Title: Glycocholic acid 3-sulfate

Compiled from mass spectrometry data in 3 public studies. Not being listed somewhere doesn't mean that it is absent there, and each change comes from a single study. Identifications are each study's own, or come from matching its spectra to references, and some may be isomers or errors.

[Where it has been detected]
- blood serum (Homo sapiens); 3 studies
- urine (Homo sapiens); 1 study

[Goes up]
- serum of adults with cholelithiasis vs serum of adults | cholelithiasis with Liver-Gallbladder Damp-Heat syndrome vs healthy | 5.3× (n=28)